## Metabolites detected in Burkholderia cenocepacia J2315 LB cultures

J2315 is the epidemic ET12 lineage reference strain of Burkholderia cenocepacia, a cystic fibrosis pathogen in the Burkholderia cepacia complex. Cultures were grown in LB broth, some exposed to the folate-synthesis inhibitor trimethoprim, and compounds were assigned by matching LC-MS/MS fragment spectra to reference libraries. All conditions are pooled here.

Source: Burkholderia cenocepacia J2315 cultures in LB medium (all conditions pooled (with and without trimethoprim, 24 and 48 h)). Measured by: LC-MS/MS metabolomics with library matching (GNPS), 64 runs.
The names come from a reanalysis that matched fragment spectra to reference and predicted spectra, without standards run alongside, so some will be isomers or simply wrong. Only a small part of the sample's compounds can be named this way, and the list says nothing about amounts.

| metabolite | runs found in |
| --- | --- |
| C10:0 N-Acyl tryptophan | 49/64 |
| Cyclo(Trp-Pro) | 30/64 |
| Phe-C10:0 | 4/64 |

Decanoyl tryptophan, an N-acyl amino acid, was identified consistently alongside the cyclic dipeptide cyclo(Trp-Pro). Cyclic dipeptides are also generated in peptone-based media, so its origin is uncertain.